Title: D1044.1 Uncharacterized kinase-like protein D1044.1 in Caenorhabditis elegans [P41949]

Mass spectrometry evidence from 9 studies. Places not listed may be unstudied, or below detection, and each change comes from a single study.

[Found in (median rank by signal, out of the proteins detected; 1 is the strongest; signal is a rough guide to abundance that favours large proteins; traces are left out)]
• dauer larva — #1500 of 3100 (1 study)
• L4 larva — #2500 of 6000 (1 study)
• whole body — #2700 of 5300 (4 studies, 1900 to 3500)
• whole animal — #2700 of 5000 (3 studies, 2400 to 3900)
• young adult — #3600 of 5400 (1 study)

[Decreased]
• cisplatin (300 ug/ml, 6 h) vs untreated, in sek-1 mutants — 1-day-old adult Caenorhabditis elegans sek-1 mutant worms — 1.6× (n=4)